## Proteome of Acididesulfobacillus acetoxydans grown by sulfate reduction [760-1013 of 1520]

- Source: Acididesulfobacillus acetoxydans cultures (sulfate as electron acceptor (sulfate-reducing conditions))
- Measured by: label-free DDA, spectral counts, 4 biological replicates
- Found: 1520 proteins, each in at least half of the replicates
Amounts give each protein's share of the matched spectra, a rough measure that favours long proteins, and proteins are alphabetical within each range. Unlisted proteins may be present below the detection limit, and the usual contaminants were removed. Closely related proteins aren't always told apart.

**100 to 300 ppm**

| gene | protein id | protein |
| --- | --- | --- |
| apt | A0A8S0XBW3 | Adenine phosphoribosyltransferase |
| aroB | A0A8S0W3E5 | 3-dehydroquinate synthase |
| asnS | A0A8S0VW59 | Asparagine--tRNA ligase |
| buk | A0A8S0WVZ8 | Probable butyrate kinase |
| cheB | A0A8S0X171 | Protein-glutamate methylesterase/protein-glutamine glutaminase |
| cheD | A0A8S0W598 | Probable chemoreceptor glutamine deamidase CheD |
| cinA | A0A8S0XCI5 | Putative competence-damage inducible protein |
| cmk | A0A8S0WPN0 | Cytidylate kinase |
| coaBC | A0A8S0X0Y0 | Coenzyme A biosynthesis bifunctional protein CoaBC |
| dapF | A0A8S0XCU0 | Diaminopimelate epimerase |
| DEACI_0021 | A0A8S0Y4L5 | PAPS reductase/FAD synthetase protein |
| DEACI_0056 | A0A8S0X771 | GntR bacterial regulatory protein HTH signature |
| DEACI_0080 | A0A8S0W1K8 | Lactose synthase/undecaprenyldiphospho-muramoylpentapeptide beta-N-acetylglucosaminyltransferase |
| DEACI_0081 | A0A8S0W638 | Ferritin |
| DEACI_0085 | A0A8S0VVH0 | DNA binding domain, excisionase |
| DEACI_0106 | A0A8S0VVH4 | CO dehydrogenase flavoprotein-like, FAD-binding, subdomain 2 |
| DEACI_0108 | A0A8S0Y1H7 | Glycerol operon regulatory protein |
| DEACI_0113 | A0A8S0XUJ2 | dITP/XTP pyrophosphatase |
| DEACI_0115 | A0A8S0W648 | Lantibiotic protection ABC super ATP binding cassette transporter |
| DEACI_0121 | A0A8S0Y1I0 | Endonuclease, Uma2 (Restriction endonuclease fold) |
| DEACI_0134 | A0A8S0W1L6 | FtsX-like permease family |
| DEACI_0136 | A0A8S0X2V0 | Biotin-lipoyl like |
| DEACI_0139 | A0A8S0VVH8 | MarR-type HTH domain protein |
| DEACI_0150 | A0A8S0WKQ0 | Uncharacterized protein |
| DEACI_0163 | A0A8S0XUL3 | threonine ammonia-lyase |
| DEACI_0174 | A0A8S0VYB7 | Pyridoxal phosphate homeostasis protein |
| DEACI_0178 | A0A8S0WDU3 | Bacterial extracellular solute-binding protein |
| DEACI_0195 | A0A8S0WQV9 | Penicillin binding protein transpeptidase domain |
| DEACI_0212 | A0A8S0X137 | Flagellar hook protein FlgE |
| DEACI_0239 | A0A8S0Y094 | Negative regulator of genetic competence |
| DEACI_0244 | A0A8S0WHV4 | Flagella basal body rod protein |
| DEACI_0246 | A0A8S0X2Z1 | Rpn family recombination-promoting nuclease/putative transposase |
| DEACI_0250 | A0A8S0WKU7 | Glycosyl transferase group 1 |
| DEACI_0251 | A0A8S0Y1L7 | Glycosyl transferase group 1 |
| DEACI_0260 | A0A8S0WKV1 | UDP-N-acetylglucosamine 2-epimerase (Non-hydrolysing) |
| DEACI_0261 | A0A8S0Y1M0 | Bacterial transferase hexapeptide (Six repeats) |
| DEACI_0264 | A0A8S0W1N8 | Capsular polysaccharide biosynthesis protein CapD |
| DEACI_0278 | A0A8S0XD00 | Guanine/hypoxanthine permease PbuG |
| DEACI_0288 | A0A8S0XD03 | Carbamate kinase |
| DEACI_0299 | A0A8S0Y0B7 | 2Fe-2S ferredoxin-type iron-sulfur binding domain protein |
| DEACI_0317 | A0A8S0X315 | RNase adapter protein RapZ [rapZ] |
| DEACI_0320 | A0A8S0VVK2 | L-lactate oxidase |
| DEACI_0321 | A0A8S0WKY3 | Cof protein |
| DEACI_0344 | A0A8S0W9B5 | GCN5-related N-acetyltransferase = DSM 18033 |
| DEACI_0346 | A0A8S0X0A2 | Uncharacterized protein |
| DEACI_0349 | A0A8S0WQ91 | Molybdopterin oxidoreductase Fe4S4 domain protein |
| DEACI_0361 | A0A8S0XCI3 | Aminotransferase |
| DEACI_0367 | A0A8S0X334 | UPF0340 protein DEACI_0367 |
| DEACI_0374 | A0A8S0XUU5 | PF07136 protein |
| DEACI_0382 | A0A8S0XZI9 | 4TM region of DNA translocase FtsK/SpoIIIE |
| DEACI_0388 | A0A8S0VY21 | Ferredoxin hydrogenase |
| DEACI_0392 | A0A8S0Y1P5 | RNA polymerase sigma factor 54 interaction domain protein |
| DEACI_0399 | A0A8S0WE20 | Peptidase S1C |
| DEACI_0410 | A0A8S0WLH5 | Methyltransferase domain protein |
| DEACI_0429 | A0A8S0X357 | DUF2889 domain-containing protein |
| DEACI_0442 | A0A8S0VVM7 | ParB-like nuclease domain protein |
| DEACI_0452 | A0A8S0VVM9 | Beta sliding clamp |
| DEACI_0454 | A0A8S0Y1Q9 | DUF370 domain-containing protein |
| DEACI_0487 | A0A8S0WRE0 | 5-dehydro-4-deoxy-D-glucuronate isomerase |
| DEACI_0504 | A0A8S0WEM8 | Ornithine carbamoyltransferase |
| DEACI_0509 | A0A8S0Y1S1 | N-acetylmuramoyl-L-alanine amidase |
| DEACI_0520 | A0A8S0W230 | CoA-substrate-specific enzyme activase domain protein |
| DEACI_0557 | A0A8S0XBP0 | Papain cysteine protease |
| DEACI_0580 | A0A8S0W849 | Alpha-glucosidase 2 |
| DEACI_0589 | A0A8S0W3B1 | ABC transporter |
| DEACI_0603 | A0A8S0WMR7 | Molybdenum cofactor synthesis protein |
| DEACI_0605 | A0A8S0W6L9 | 50S ribosomal protein L30e-like |
| DEACI_0672 | A0A8S0VVR9 | Hdr-like menaquinol oxidoreductase cytochrome b-like subunit |
| DEACI_0679 | A0A8S0X3E7 | HTH-type transcriptional regulator CysL |
| DEACI_0693 | A0A8S0WLK2 | DNA repair protein RadA |
| DEACI_0706 | A0A8S0XV74 | YtxH-like protein |
| DEACI_0731 | A0A8S0WW72 | Stage 0 sporulation protein A homolog |
| DEACI_0739 | A0A8S0W6R3 | 3-methyl-2-oxobutanoate hydroxymethyltransferase |
| DEACI_0755 | A0A8S0Y1Y5 | Fructose-like phosphotransferase enzyme IIB component 2 |
| DEACI_0757 | A0A8S0XV93 | Phosphoenolpyruvate-protein phosphotransferase |
| DEACI_0758 | A0A8S0W1Y0 | Transaldolase |
| DEACI_0768 | A0A8S0W1Y3 | Alcohol dehydrogenase GroES-like domain protein |
| DEACI_0787 | A0A8S0WQR3 | Flavin reductase like domain protein |
| DEACI_0804 | A0A8S0Y034 | Na+/solute symporter |
| DEACI_0809 | A0A8S0WHL3 | Glucose-1-phosphate adenylyltransferase |
| DEACI_0831 | A0A8S0X6R1 | Neutral zinc metallopeptidase |
| DEACI_0843 | A0A8S0WWD0 | Arginine utilization regulatory protein RocR |
| DEACI_0850 | A0A8S0W202 | Cobalamin B12-binding domain protein |
| DEACI_0851 | A0A8S0W6W6 | Protein MutL |
| DEACI_0852 | A0A8S0X3L7 | Alanine racemase |
| DEACI_0853 | A0A8S0WWD5 | Arginase |
| DEACI_0855 | A0A8S0XCP9 | Patatin/Phospholipase A2-related protein |
| DEACI_0856 | A0A8S0WLV0 | Peptidase M20 domain-containing protein 2 |
| DEACI_0864 | A0A8S0WEK1 | ABC transporter |
| DEACI_0868 | A0A8S0XAP9 | Urocanate hydratase |
| DEACI_0894 | A0A8S0WEL1 | Acyl-CoA hydrolase |
| DEACI_0898 | A0A8S0XAQ8 | Penicillinase repressor |
| DEACI_0900 | A0A8S0W217 | Conserved protein |
| DEACI_1011 | A0A8S0W260 | Molybdopterin oxidoreductase Fe4S4 domain protein |
| DEACI_1029 | A0A8S0XAT8 | B12-binding domain protein |
| DEACI_1031 | A0A8S0W266 | Elongator protein 3/MiaB/NifB |
| DEACI_1047 | A0A8S0WM92 | Uncharacterized protein |
| DEACI_1057 | A0A8S0WM96 | Metal-sensitive transcriptional repressor |
| DEACI_1070 | A0A8S0XVN8 | Methylated-DNA--protein-cysteine methyltransferase |
| DEACI_1075 | A0A8S0WEW8 | Restriction endonuclease type II-like |
| DEACI_1095 | A0A8S0WEY0 | Uncharacterized protein |
| DEACI_1102 | A0A8S0W7A3 | 5TM C-terminal transporter carbon starvation CstA |
| DEACI_1113 | A0A8S0X436 | RNA polymerase sigma factor 54 interaction domain protein |
| DEACI_1139 | A0A8S0XAZ0 | Fumarase/histidase, N-terminal |
| DEACI_1150 | A0A8S0XAZ1 | YopX protein |
| DEACI_1162 | A0A8S0W2B4 | Alanine dehydrogenase |
| DEACI_1252 | A0A8S0W7C9 | RNA polymerase sigma factor 54 interaction domain protein |
| DEACI_1254 | A0A8S0WWY6 | Dimethylamine corrinoid protein 1 |
| DEACI_1255 | A0A8S0WF18 | Trimethylamine methyltransferase MttB |
| DEACI_1259 | A0A8S0XB02 | Substrate binding domain of ABC-type glycine betaine transport system |
| DEACI_1260 | A0A8S0XVU6 | Leu/Ile/Val-binding protein family signature |
| DEACI_1278 | A0A8S0Y2C6 | Methyltransferase |
| DEACI_1281 | A0A8S0W2D5 | Quaternary amine transport ATP-binding protein |
| DEACI_1316 | A0A8S0VWB0 | Alpha/beta hydrolase fold-1 |
| DEACI_1329 | A0A8S0XB26 | Probable membrane transporter protein |
| DEACI_1335 | A0A8S0WF54 | Regulator of K+ conductance, C-terminal |
| DEACI_1374 | A0A8S0XBC2 | alanine--glyoxylate transaminase |
| DEACI_1385 | A0A8S0XWI3 | ABC transporter |
| DEACI_1408 | A0A8S0Y2G0 | Triosephosphate isomerase |
| DEACI_1416 | A0A8S0W2W8 | Molybdopterin molybdenumtransferase |
| DEACI_1469 | A0A8S0XB63 | Amino acid synthesis, putative |
| DEACI_1470 | A0A8S0W862 | Glutamate dehydrogenase |
| DEACI_1474 | A0A8S0VX35 | Cyclopropane-fatty-acyl-phospholipid synthase |
| DEACI_1482 | A0A8S0W7J1 | Hydantoin utilization protein B |
| DEACI_1502 | A0A8S0W870 | Collagenase-like protease |
| DEACI_1516 | A0A8S0VX47 | RNA polymerase sigma factor |
| DEACI_1561 | A0A8S0W2R3 | D-tagatose-1,6-bisphosphate aldolase subunit GatY |
| DEACI_1571 | A0A8S0W2R7 | Nicotinate phosphoribosyltransferase/nicotinate-nucleotide diphosphorylase (Carboxylating) |
| DEACI_1574 | A0A8S0WXF1 | Acetaldehyde dehydrogenase |
| DEACI_1581 | A0A8S0XBU5 | General stress protein 39 |
| DEACI_1594 | A0A8S0WXG1 | HTH-type transcriptional repressor PurR |
| DEACI_1599 | A0A8S0XB95 | Protein FdrA |
| DEACI_1600 | A0A8S0XWC9 | Succinyl-CoA synthetase, alpha subunit |
| DEACI_1605 | A0A8S0WFD8 | Non-specific lipid-transfer protein |
| DEACI_1616 | A0A8S0VWK1 | ABC transporter |
| DEACI_1723 | A0A8S0X0I1 | 4Fe-4S ferredoxin-type, iron-sulphur binding domain protein |
| DEACI_1736 | A0A8S0W9G4 | 4-aminobutyrate aminotransferase |
| DEACI_1748 | A0A8S0XZU9 | AP endonuclease 2 |
| DEACI_1774 | A0A8S0WXR9 | short-chain-enoyl-CoA hydratase |
| DEACI_1776 | A0A8S0VWQ8 | acetyl-CoA C-acetyltransferase |
| DEACI_1802 | A0A8S0W7U7 | RNA polymerase sigma factor 54 interaction domain protein |
| DEACI_1807 | A0A8S0WN96 | FeS cluster biogenesis |
| DEACI_1822 | A0A8S0W7V3 | Predicted metal-binding protein (DUF2103) |
| DEACI_1833 | A0A8S0X4Y4 | Recombinase |
| DEACI_1857 | A0A8S0WNB9 | Activator of (R)-2-hydroxyglutaryl-CoA dehydratase |
| DEACI_1867 | A0A8S0WNC1 | AMP-dependent synthetase/ligase |
| DEACI_1875 | A0A8S0WFN9 | DUF362 domain-containing protein |
| DEACI_1878 | A0A8S0Y2V0 | Helicase SWF/SNF-related protein |
| DEACI_1881 | A0A8S0W320 | Beta-lactamase domain-containing protein |
| DEACI_1884 | A0A8S0WY10 | 3-hydroxypropionyl-coenzyme A dehydratase |
| DEACI_1921 | A0A8S0XWU0 | ArgK protein |
| DEACI_1927 | A0A8S0VWV4 | Histidine phosphatase superfamily |
| DEACI_1930 | A0A8S0XBI4 | YkuS family protein |
| DEACI_1956 | A0A8S0WGY0 | GIY-YIG nuclease superfamily |
| DEACI_2007 | A0A8S0WZY5 | Glucose-specific phosphotransferase enzyme IIA component |
| DEACI_2036 | A0A8S0WGU8 | 4Fe4S-binding SPASM domain protein |
| DEACI_2041 | A0A8S0XYJ0 | Multi-copper enzyme maturation ABC-type transport system permease component-like protein |
| DEACI_2046 | A0A8S0WI96 | MotA/TolQ/ExbB proton channel family |
| DEACI_2053 | A0A8S0Y4S5 | Flagellin |
| DEACI_2064 | A0A8S0WRA5 | Antifreeze-like/N-acetylneuraminic acid synthase C-terminal |
| DEACI_2065 | A0A8S0W821 | UDP-glucose 4-epimerase |
| DEACI_2070 | A0A8S0WNM3 | CoA-substrate-specific enzyme activase domain protein |
| DEACI_2080 | A0A8S0W5I1 | DegT/DnrJ/EryC1/StrS aminotransferase family |
| DEACI_2082 | A0A8S0Y300 | BON domain protein |
| DEACI_2086 | A0A8S0WI76 | NAD dependent epimerase/dehydratase family |
| DEACI_2096 | A0A8S0W831 | Ste24 endopeptidase |
| DEACI_2097 | A0A8S0X586 | Uncharacterized protein |
| DEACI_2107 | A0A8S0X589 | 2-oxoacid:ferredoxin oxidoreductase, gamma subunit |
| DEACI_2341 | A0A8S0WP44 | Small, acid-soluble spore proteins, alpha/beta type |
| DEACI_2342 | A0A8S0Y364 | DUF3842 family protein |
| DEACI_2355 | A0A8S0W3H4 | Nitrogen regulatory protein P-II |
| DEACI_2361 | A0A8S0WP53 | Acetolactate synthase small subunit |
| DEACI_2370 | A0A8S0VX89 | Cation diffusion facilitator transporter |
| DEACI_2421 | A0A8S0VXB5 | Coenzyme PQQ synthesis protein E |
| DEACI_2422 | A0A8S0WP75 | siroheme decarboxylase |
| DEACI_2478 | A0A8S0W8F5 | Methylmalonyl-CoA mutase C-terminal domain protein |
| DEACI_2482 | A0A8S0X623 | aspartate kinase |
| DEACI_2492 | A0A8S0X621 | Stage III sporulation protein AA |
| DEACI_2502 | A0A8S0VXE9 | Riboflavin synthase |
| DEACI_2504 | A0A8S0Y399 | Reverse transcriptase (RNA-dependent DNA polymerase) |
| DEACI_2511 | A0A8S0WZR2 | Formiminotransferase-cyclodeaminase protein |
| DEACI_2525 | A0A8S0XY97 | DNA repair protein RecN |
| DEACI_2547 | A0A8S0XXN3 | UPF0272 protein DICTH 1434 |
| DEACI_2550 | A0A8S0X5R9 | Penicillin binding protein transpeptidase domain |
| DEACI_2564 | A0A8S0W3W7 | CorA-like Mg2+ transporter protein |
| DEACI_2583 | A0A8S0W8S8 | DUF4115 domain-containing protein |
| DEACI_2612 | A0A8S0WZG9 | Cystathionine beta-lyase protein involved in aluminum resistance |
| DEACI_2613 | A0A8S0W8R7 | Phenazine biosynthesis PhzF protein |
| DEACI_2646 | A0A8S0Y3E8 | ABC transporter |
| DEACI_2789 | A0A8S0W5Q3 | Aldehyde ferredoxin oxidoreductase |
| DEACI_2805 | A0A8S0XCH0 | D-xylose-binding periplasmic protein |
| DEACI_2812 | A0A8S0W994 | Threonine aldolase |
| DEACI_2815 | A0A8S0XCG6 | Predicted pyrophosphatase |
| DEACI_2843 | A0A8S0W4G3 | ATP-dependent DNA helicase PcrA |
| DEACI_2855 | A0A8S0WGT6 | Cytochrome d ubiquinol oxidase subunit 1 |
| DEACI_2861 | A0A8S0X6B1 | ATP-grasp 4 super protein |
| DEACI_2914 | A0A8S0XZ05 | S-adenosyl-L-methionine-dependent methyltransferase |
| DEACI_2952 | A0A8S0W464 | Glycoside hydrolase superfamily |
| DEACI_3300 | A0A8S0X0J7 | Bacterial extracellular solute-binding protein |
| DEACI_3319 | A0A8S0X6L4 | Periplasmic dipeptide transport protein |
| DEACI_3466 | A0A8S0Y4J5 | PTS system, Lactose/Cellobiose specific IIA subunit |
| DEACI_3473 | A0A8S0WI00 | G5 domain protein |
| DEACI_3474 | A0A8S0VYI0 | NAD dependent epimerase/dehydratase family |
| DEACI_3480 | A0A8S0WA09 | ABC transporter |
| DEACI_3798 | A0A8S0Y0P6 | RmlC-like jelly roll fold |
| DEACI_3889 | A0A8S0XD28 | Fructose-bisphosphate aldolase class-II |
| DEACI_4041 | A0A8S0W5J7 | Bacterial extracellular solute-binding protein |
| DEACI_4129 | A0A8S0XDA4 | DsrC-like domain protein |
| DEACI_4130 | A0A8S0Y0M9 | RNA polymerase sigma factor 54 interaction domain protein |
| DEACI_4132 | A0A8S0WAB5 | DsrC-like domain protein |
| DEACI_4150 | A0A8S0Y0N5 | Uncharacterized protein |
| efp | A0A8S0WZS4 | Elongation factor P |
| engB | A0A8S0WVA2 | Probable GTP-binding protein EngB |
| era | A0A8S0W5U0 | GTPase Era |
| gatD | A0A8S0WMP7 | Lipid II isoglutaminyl synthase (glutamine-hydrolyzing) subunit GatD |
| gmk | A0A8S0VYA9 | Guanylate kinase |
| gpsA | A0A8S0XC51 | Glycerol-3-phosphate dehydrogenase |
| hemC | A0A8S0W8D1 | Porphobilinogen deaminase |
| hisG | A0A8S0X069 | ATP phosphoribosyltransferase |
| hprK | A0A8S0Y2Z1 | HPr kinase/phosphorylase |
| kdpB | A0A8S0WQ34 | Potassium-transporting ATPase ATP-binding subunit |
| kdpC | A0A8S0VXW0 | Potassium-transporting ATPase KdpC subunit |
| lepA | A0A8S0XA00 | Elongation factor 4 |
| metAA | A0A8S0VXQ6 | Homoserine O-acetyltransferase |
| mfd | A0A8S0XAI6 | Transcription-repair-coupling factor |
| miaA | A0A8S0XXT5 | tRNA dimethylallyltransferase |
| miaB | A0A8S0X5U3 | tRNA-2-methylthio-N(6)-dimethylallyladenosine synthase |
| minE | A0A8S0WDP8 | Cell division topological specificity factor |
| mnmE | A0A8S0XUX2 | tRNA modification GTPase MnmE |
| mnmG | A0A8S0XAH6 | tRNA uridine 5-carboxymethylaminomethyl modification enzyme MnmG |
| moaA | A0A8S0X4F2 | GTP 3',8-cyclase |
| mqnC | A0A8S0VXA0 | Cyclic dehypoxanthine futalosine synthase |
| mraZ | A0A8S0Y078 | Transcriptional regulator MraZ |
| mutM | A0A8S0VXS2 | Formamidopyrimidine-DNA glycosylase |
| nagB | A0A8S0W452 | Glucosamine-6-phosphate deaminase |
| pdxT | A0A8S0XUY0 | Pyridoxal 5'-phosphate synthase subunit PdxT |
| prfC | A0A8S0Y386 | Peptide chain release factor 3 |
| proB | A0A8S0WYT8 | Glutamate 5-kinase |
| proC | A0A8S0X5I1 | Pyrroline-5-carboxylate reductase |
| purN | A0A8S0WFE9 | Phosphoribosylglycinamide formyltransferase |
| pyrB | A0A8S0W9S8 | Aspartate carbamoyltransferase |
| queA | A0A8S0WG88 | S-adenosylmethionine:tRNA ribosyltransferase-isomerase |
| rph | A0A8S0W1L2 | Ribonuclease PH |
| rqcH | A0A8S0W9S4 | Rqc2 homolog RqcH |
| rsgA | A0A8S0X0T0 | Small ribosomal subunit biogenesis GTPase RsgA |
| rsmG | A0A8S0Y1Q6 | Ribosomal RNA small subunit methyltransferase G |
| rsmH | A0A8S0XCW9 | Ribosomal RNA small subunit methyltransferase H |
| ruvB | A0A8S0X5I6 | Holliday junction branch migration complex subunit RuvB |
| spoIIAB | A0A8S0Y3H9 | Anti-sigma F factor |
| thrB | A0A8S0X5H8 | Homoserine kinase |
| tilS | A0A8S0W1U3 | tRNA(Ile)-lysidine synthase |
| trmD | A0A8S0X0Q5 | tRNA (guanine-N(1)-)-methyltransferase |
| trpF | A0A8S0WZN8 | N-(5'-phosphoribosyl)anthranilate isomerase |
| truA | A0A8S0VVW8 | tRNA pseudouridine synthase A |